## GSA, Glutamate-1-semialdehyde 2,1-aminomutase, chloroplastic in Oryza sativa [Q6YZE2]

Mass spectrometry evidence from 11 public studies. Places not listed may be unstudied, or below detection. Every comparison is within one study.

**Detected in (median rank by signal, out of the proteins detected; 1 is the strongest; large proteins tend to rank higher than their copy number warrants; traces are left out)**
leaf (Oryza sativa with Magnaporthe oryzae) [rank 79 of 2300 (1 study)]
leaf [rank 250 of 6200 (7 studies, 31 to 630)]
shoot (Oryza sativa with Rhizoctonia solani) [rank 310 of 4300 (1 study)]
seedling [rank 310 of 4200 (1 study)]
shoot [rank 340 of 4300 (1 study)]
leaf (Oryza sativa with Schizotetranychus oryzae) [rank 300 of 510 (1 study)]
seed [rank 1100 of 6000 (1 study)]
anther [rank 630 of 1700 (1 study)]
cultured cells [rank 900 of 1900 (1 study)]

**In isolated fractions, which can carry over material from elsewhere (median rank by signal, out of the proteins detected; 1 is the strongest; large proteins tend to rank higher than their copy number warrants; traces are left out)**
shoot, extracellular vesicles [rank 1100 of 3900 (1 study)]

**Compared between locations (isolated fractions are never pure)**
seed vs leaf — Oryza sativa — 2.4× lower (n=3)